== Sus scrofa NUP35, Nucleoporin NUP53 ==

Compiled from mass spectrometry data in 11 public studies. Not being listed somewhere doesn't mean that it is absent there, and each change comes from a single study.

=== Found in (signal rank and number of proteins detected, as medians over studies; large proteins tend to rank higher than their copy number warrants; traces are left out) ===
- sperm — rank 660 of 1700 (1 study)
- sperm — rank 760 of 1800 (1 study)
- lung — rank 1600 of 2800 (2 studies, 370 to 2800)
- cecum — rank 1900 of 3500 (1 study)
- pancreas — rank 2700 of 6000 (1 study)
- skeletal muscle — rank 2000 of 3000 (1 study)
- liver — rank 2900 of 5600 (1 study)
- longissimus dorsi muscle — rank 3000 of 5100 (1 study)
- lung — rank 3900 of 6100 (1 study)
- anterior pituitary cells — rank 4200 of 6400 (1 study)

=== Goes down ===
- 6 months vs 0 months old, small-body Lijiang pigs — longissimus dorsi muscle of small-body Lijiang pigs — 1.6-fold (n=3)